# Pseudomonas aeruginosa secA – Protein translocase subunit SecA

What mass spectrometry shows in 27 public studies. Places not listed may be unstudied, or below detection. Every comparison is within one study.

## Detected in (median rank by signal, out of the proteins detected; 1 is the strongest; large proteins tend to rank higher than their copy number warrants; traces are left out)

cultured cells (Pseudomonas aeruginosa with Pseudomonas phage WCHPA-P1)  no. 200 of 3400 (1 study)
cultured cells (Pseudomonas aeruginosa with Pseudomonas phage phiKZ)  no. 220 of 3000 (2 studies, 190 to 250)
cultured cells  no. 280 of 2600 (21 studies, middle half 140 to 380)
intracellular in epithelial cells (Pseudomonas aeruginosa with Homo sapiens)  no. 500 of 4200 (1 study)

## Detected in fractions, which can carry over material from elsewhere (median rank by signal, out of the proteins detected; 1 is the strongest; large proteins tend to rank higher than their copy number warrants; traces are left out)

cultured cells, cell surface  no. 80 of 930 (1 study)
cultured cells, extracellular vesicles  no. 280 of 1800 (1 study)
cultured cells, soluble fraction  no. 330 of 2200 (1 study)
cultured cells, membranes  no. 430 of 3600 (1 study)

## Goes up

Pseudomonas aeruginosa UCBPP-PA14 cells in MOPS minimal medium; nutrient-replete growth vs 48 h nitrogen starvation: 2.2x (n=4)